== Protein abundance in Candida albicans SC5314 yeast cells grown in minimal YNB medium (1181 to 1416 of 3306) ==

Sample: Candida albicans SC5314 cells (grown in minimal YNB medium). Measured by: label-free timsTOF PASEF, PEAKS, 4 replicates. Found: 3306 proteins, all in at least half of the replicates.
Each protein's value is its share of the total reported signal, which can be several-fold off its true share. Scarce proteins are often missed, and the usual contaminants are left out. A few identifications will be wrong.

• orf19.8800 Phosphatidylinositol-binding protein [59 ppm]
• CDC54 DNA replication licensing factor MCM4 [59 ppm]
• VTC3 Vacuolar transporter chaperone [59 ppm]
• UME1 Ume1p [59 ppm]
• ADE8 phosphoribosylglycinamide formyltransferase 1 [59 ppm]
• STT3 dolichyl-diphosphooligosaccharide--protein glycotransferase [59 ppm]
• MRPL8 Mitochondrial 54S ribosomal protein YmL8 [58 ppm]
• REI1 Rei1p [58 ppm]
• STT4 1-phosphatidylinositol 4-kinase [58 ppm]
• SNF12 SWIB domain-containing protein [58 ppm]
• CIC1 Cic1p [58 ppm]
• MLT1 Multiple drug resistance-associated protein-like transporter 1 [58 ppm]
• RSR1 Ras family GTPase [58 ppm]
• orf19.12288 ATP synthase assembly factor FMC1, mitochondrial [58 ppm]
• MNN26 Alpha-1,2-mannosyltransferase MNN26 [58 ppm]
• ALO1 D-arabinono-1,4-lactone oxidase [58 ppm]
• CHS5 Chitin biosynthesis protein CHS5 [58 ppm]
• CHT3 Chitinase 3 [57 ppm]
• orf19.11460 Ribosome-interacting GTPase 2 [57 ppm]
• PGA4 1,3-beta-glucanosyltransferase PGA4 [57 ppm]
• HYU1 5-oxoprolinase [57 ppm]
• orf19.8142 Ribosylnicotinamide kinase [57 ppm]
• orf19.12781 Methylenetetrahydrofolate reductase [57 ppm]
• orf19.10986 NAD(+) diphosphatase [57 ppm]
• orf19.13382 ANK_REP_REGION domain-containing protein [57 ppm]
• UBC13 E2 ubiquitin-conjugating protein [57 ppm]
• CKA2 Casein kinase 2 catalytic subunit [57 ppm]
• NOC2 mRNA-binding ribosome synthesis protein [56 ppm]
• UBC9 E2 SUMO-conjugating protein [56 ppm]
• SNL1 Snl1p [56 ppm]
• EBP7 Ebp7p [56 ppm]
• MCI4 NADH dehydrogenase [ubiquinone] 1 alpha subcomplex subunit MCI4 [56 ppm]
• orf19.10934 SAP domain-containing protein [56 ppm]
• SRP40 Srp40p [56 ppm]
• RIA1 Ribosome assembly protein 1 [56 ppm]
• VPS21 Rab family GTPase [56 ppm]
• ERV29 Erv29p [55 ppm]
• PTC7 Protein phosphatase [55 ppm]
• GTT11 glutathione transferase [55 ppm]
• ARO10 Phenylpyruvate decarboxylase [55 ppm]
• PFK26 Pfk26p [55 ppm]
• PBP2 Pbp2p [55 ppm]
• SNO1 glutaminase [55 ppm]
• TOM22 Tom22p [55 ppm]
• orf19.9818 Proteasome assembly chaperone 2 [55 ppm]
• orf19.7069 N-terminal protein methyltransferase [55 ppm]
• RSC2 Chromatin structure-remodeling complex subunit RSC1 [55 ppm]
• VIP1 Inositol hexakisphosphate and diphosphoinositol-pentakisphosphate kinase [55 ppm]
• orf19.13683 Aldedh domain-containing protein [55 ppm]
• orf19.12694 Exosome catalytic subunit [55 ppm]
• COX17 Copper metallochaperone [54 ppm]
• orf19.13623 IFRD domain-containing protein [54 ppm]
• APM1 Apm1p [54 ppm]
• orf19.13628 Protein SCD6 [54 ppm]
• ENT2 Epsin [54 ppm]
• MDL1 ATP-binding cassette permease [54 ppm]
• HAT2 Histone acetyltransferase type B subunit 2 [54 ppm]
• VMA6 V-type proton ATPase subunit [54 ppm]
• NPL6 Npl6p [54 ppm]
• APL4 AP-1 complex subunit gamma [54 ppm]
• orf19.12313 E3 ubiquitin protein ligase [54 ppm]
• PTC5 Type 2C protein phosphatase [54 ppm]
• CHT2 Chitinase 2 [54 ppm]
• ROM2 Rho family guanine nucleotide exchange factor [53 ppm]
• orf19.12108 Thioredoxin-like_fold domain-containing protein [53 ppm]
• orf19.11964 SWI/SNF complex subunit SWI3 [53 ppm]
• orf19.6731.1 CsbD family protein [53 ppm]
• NDT80 Transcription factor NDT80 [53 ppm]
• orf19.12012 Transcription elongation factor [53 ppm]
• SLR1 Slr1p [53 ppm]
• COX1 Cytochrome c oxidase subunit 1 [52 ppm]
• orf19.11420 Mitochondrial 37S ribosomal protein RSM26 [52 ppm]
• UTP22 U3 small nucleolar RNA-associated protein 22 [52 ppm]
• RAD51 DNA repair protein RAD51 homolog [52 ppm]
• orf19.7826 PlsC domain-containing protein [52 ppm]
• orf19.10802 Peptide-methionine (R)-S-oxide reductase [52 ppm]
• ESS1 Peptidyl-prolyl cis-trans isomerase [52 ppm]
• SIL1 Nucleotide exchange factor SIL1 [52 ppm]
• OFD1 Oxidative DNA demethylase [52 ppm]
• ERG5 C-22 sterol desaturase ERG5 [52 ppm]
• orf19.8918 Maintenance of telomere capping protein 1 [52 ppm]
• CTM1 Cytochrome c lysine N-methyltransferase [52 ppm]
• WBP1 Dolichyl-diphosphooligosaccharide--protein glycosyltransferase subunit WBP1 [52 ppm]
• SKI8 SKI complex subunit WD repeat protein [52 ppm]
• BIO4 Dethiobiotin synthase [51 ppm]
• orf19.10152 mRNA splicing protein [51 ppm]
• VPH1 V-type proton ATPase subunit a [51 ppm]
• GNA1 Glucosamine 6-phosphate N-acetyltransferase [51 ppm]
• orf19.670.2 DUF1540 domain-containing protein [51 ppm]
• GOR1 Glyoxylate reductase [51 ppm]
• VTC4 Vacuolar transporter chaperone complex subunit 4 [51 ppm]
• PTP3 Tyrosine protein phosphatase [51 ppm]
• orf19.9569 Mitochondrial 54S ribosomal protein YmL47 [51 ppm]
• BIO3 Adenosylmethionine-8-amino-7-oxononanoate transaminase [51 ppm]
• RUB1 NEDD8 family protein [51 ppm]
• PGA45 Predicted GPI-anchored protein 45 [51 ppm]
• RTF1 Rtf1p [50 ppm]
• orf19.10054 TPR-like protein [50 ppm]
• orf19.9639 Cystathionine beta-lyase [50 ppm]
• ARG8 Acetylornithine aminotransferase, mitochondrial [50 ppm]
• VAC8 Vacuolar protein 8 [50 ppm]
• orf19.12635 PDCD2_C domain-containing protein [49 ppm]
• orf19.11815 Iwr1 domain-containing protein [49 ppm]
• orf19.11069 RNA methylation protein [49 ppm]
• orf19.9638 NADH-ubiquinone oxidoreductase subunit, mitochondrial [49 ppm]
• CDR4 Cdr4p [49 ppm]
• MAS2 Mitochondrial-processing protease subunit alpha [49 ppm]
• orf19.13250 RRM domain-containing protein [49 ppm]
• orf19.7086 Importin N-terminal domain-containing protein [49 ppm]
• orf19.11851 Riboflavin kinase [49 ppm]
• orf19.12328 Acylglycerol lipase [49 ppm]
• PUP3 Proteasome core particle subunit beta 3 [49 ppm]
• UBA4 Adenylyltransferase and sulfurtransferase UBA4 [49 ppm]
• CHS3 chitin synthase [48 ppm]
• END3 Actin cytoskeleton-regulatory complex protein END3 [48 ppm]
• ERG8 Phosphomevalonate kinase [48 ppm]
• orf19.8523 PITH domain-containing protein [48 ppm]
• NEP1 18S rRNA pseudouridine methyltransferase [48 ppm]
• NCE103 Carbonic anhydrase [48 ppm]
• IFU5 Ifu5p [48 ppm]
• TIM50 Mitochondrial import inner membrane translocase subunit TIM50 [48 ppm]
• BBC1 Bbc1p [48 ppm]
• orf19.9161 Succinate dehydrogenase assembly factor 4, mitochondrial [48 ppm]
• RNR22 Rnr22p [48 ppm]
• MRPL19 Mitochondrial 54S ribosomal protein YmL19 [48 ppm]
• orf19.6665 Nucleoporin [47 ppm]
• orf19.7433 FG-nucleoporin [47 ppm]
• PBS2 Mitogen-activated protein kinase kinase [47 ppm]
• TOS1 Probable circularly permuted 1,3-beta-glucanase TOS1 [47 ppm]
• CAALFM_C602030CA ATP-dependent (S)-NAD(P)H-hydrate dehydratase [47 ppm]
• VMA8 V-type proton ATPase subunit D [47 ppm]
• SCW11 Putative glucan endo-1\3-beta-D-glucosidase [47 ppm]
• orf19.9523 Mitochondrial 54S ribosomal protein IMG1 [47 ppm]
• UTP5 Utp5p [47 ppm]
• CAALFM_C503700CA Diphthine methyl ester synthase 2 [46 ppm]
• RIM11 Serine/threonine protein kinase [46 ppm]
• MSS116 ATP-dependent RNA helicase MSS116, mitochondrial [46 ppm]
• SNU13 13 kDa ribonucleoprotein-associated protein [46 ppm]
• orf19.13712 Ribosome biosynthesis protein [46 ppm]
• CDC46 DNA replication licensing factor MCM5 [46 ppm]
• orf19.14031 Phosphoribomutase [46 ppm]
• orf19.10807 Mitochondrial 37S ribosomal protein RSM27 [46 ppm]
• VPS4 Vacuolar protein sorting-associated protein 4 [46 ppm]
• orf19.9351 PI31_Prot_C domain-containing protein [46 ppm]
• CDC34 SCF E2 ubiquitin-protein ligase catalytic subunit [46 ppm]
• LCB2 Serine C-palmitoyltransferase [46 ppm]
• orf19.7085 PH domain-containing protein [46 ppm]
• FESUR1 Fesur1p [45 ppm]
• GDA1 Guanosine-diphosphatase [45 ppm]
• orf19.11640 Translation machinery-associated protein 22 [45 ppm]
• orf19.12097 Nucleoporin nup120 [45 ppm]
• NCB2 Negative cofactor 2 transcription regulator complex subunit [45 ppm]
• THI6 Bifunctional hydroxyethylthiazole kinase/thiamine-phosphate diphosphorylase [45 ppm]
• RPD31 histone deacetylase [45 ppm]
• MKC1 Mitogen-activated protein kinase MKC1 [45 ppm]
• orf19.12081 ribose-phosphate diphosphokinase [44 ppm]
• orf19.14075 Rab proteins geranylgeranyltransferase component A [44 ppm]
• orf19.13010 ribonuclease H [44 ppm]
• orf19.14050 Aldo_ket_red domain-containing protein [44 ppm]
• AYR2 Ayr2p [44 ppm]
• PUS7 Pseudouridine synthase [44 ppm]
• NMD5 Nmd5p [44 ppm]
• orf19.7256 RNA-binding protein [44 ppm]
• MRI1 Methylthioribose-1-phosphate isomerase [43 ppm]
• PSA2 mannose-1-phosphate guanylyltransferase [43 ppm]
• DQD1 Catabolic 3-dehydroquinase [43 ppm]
• OST1 Dolichyl-diphosphooligosaccharide--protein glycosyltransferase subunit 1 [43 ppm]
• CDC39 CCR4-NOT core subunit [43 ppm]
• CGR1 Cell growth-regulated gene 1 protein [42 ppm]
• DCW1 Mannan endo-1,6-alpha-mannosidase DCW1 [42 ppm]
• CRD2 Crd2p [42 ppm]
• RFC2 Replication factor C subunit 2 [42 ppm]
• ILV6 Acetolactate synthase regulatory subunit [42 ppm]
• orf19.7437 Acetyltransferase [42 ppm]
• orf19.9119 Mitochondrial 37S ribosomal protein MRPS8 [42 ppm]
• NOT3 General negative regulator of transcription subunit 3 [42 ppm]
• orf19.13781 Fructose-2,6-bisphosphatase [42 ppm]
• MRPL51 Large ribosomal subunit protein mL43 [42 ppm]
• COQ6 Ubiquinone biosynthesis monooxygenase COQ6, mitochondrial [41 ppm]
• TRM8 tRNA (guanine-N(7)-)-methyltransferase [41 ppm]
• LAG1 Sphingosine N-acyltransferase [41 ppm]
• ERG1 Squalene epoxidase ERG1 [41 ppm]
• YIM1 Yim1p [41 ppm]
• orf19.14034 RNA polymerase II subunit A C-terminal domain phosphatase [41 ppm]
• orf19.12353 RRM domain-containing protein [41 ppm]
• USO6 Uso6p [41 ppm]
• orf19.11916 Chromatin-remodeling ATPase [41 ppm]
• RBK1 Ribokinase [41 ppm]
• SHE3 SWI5-dependent HO expression protein 3 [41 ppm]
• CDC47 DNA replication licensing factor MCM7 [40 ppm]
• orf19.13093 EF-hand domain-containing protein [40 ppm]
• CDC42 Cell division control protein 42 homolog [40 ppm]
• ACP1 Acyl carrier protein [40 ppm]
• orf19.7386 39S ribosomal protein L1, mitochondrial [40 ppm]
• RIO2 non-specific serine/threonine protein kinase [40 ppm]
• orf19.8332 Programmed cell death protein 5 [40 ppm]
• orf19.13386 Ubiquitin-ubiquitin ligase [40 ppm]
• orf19.9974 Putative mitochondrial 37S ribosomal protein MRPS12 [40 ppm]
• NSA2 Ribosome biogenesis protein NSA2 [40 ppm]
• MCA1 Metacaspase-1 [40 ppm]
• SFH5 Phosphatidylinositol transfer protein SFH5 [40 ppm]
• orf19.7675 Mitochondrial 54S ribosomal protein YmL25 [40 ppm]
• RPB11 DNA-directed RNA polymerase II core subunit [40 ppm]
• SNF7 Vacuolar-sorting protein SNF7 [40 ppm]
• orf19.8853 J domain-containing protein [40 ppm]
• PUP1 proteasome endopeptidase complex [40 ppm]
• orf19.11368 Spore coat protein [39 ppm]
• LSM6 U4/U6-U5 snRNP complex subunit [39 ppm]
• orf19.11439 GTP cyclohydrolase 1 [39 ppm]
• orf19.8029 Serine/threonine protein kinase [39 ppm]
• CAALFM_C102220CA NAD(P)H-hydrate epimerase [39 ppm]
• MSF1 phenylalanine--tRNA ligase [39 ppm]
• CRC1 Carnitine:acyl carnitine antiporter [39 ppm]
• orf19.11170 ATP synthase complex assembly protein [39 ppm]
• ECM29 Ecm29p [39 ppm]
• orf19.7478 Trans-hexaprenyltranstransferase [39 ppm]
• RPL7 Rpl7p [39 ppm]
• orf19.10125 DNA-directed RNA polymerase I subunit [39 ppm]
• NHP2 Ribonucloprotein [39 ppm]
• orf19.7052 phosphoinositide 5-phosphatase [39 ppm]
• KIS1 Kis1p [39 ppm]
• orf19.10339 NADH-ubiquinone oxidoreductase [39 ppm]
• NUO1 Nuo1p [39 ppm]
• orf19.13456 Complex1_LYR_dom domain-containing protein [39 ppm]
• CBR1 NADH-cytochrome b5 reductase 1 [39 ppm]
• orf19.7288 Acyl-CoA dehydrogenase NM domain-like protein [39 ppm]
• DOM34 Protein DOM34 homolog [38 ppm]
• orf19.13537 Guanine nucleotide exchange factor [38 ppm]
• MEX67 mRNA export factor MEX67 [38 ppm]
• orf19.13625 Chromatin-binding protein [38 ppm]
• VHT1 MFS domain-containing protein [38 ppm]
• SEY1 Protein SEY1 [38 ppm]
• orf19.12715 CoA_binding domain-containing protein [38 ppm]
• orf19.11171 Prefolding complex chaperone subunit [38 ppm]
• orf19.11648 4-nitrophenylphosphatase [38 ppm]
• orf19.9357 Protein MAK11 [38 ppm]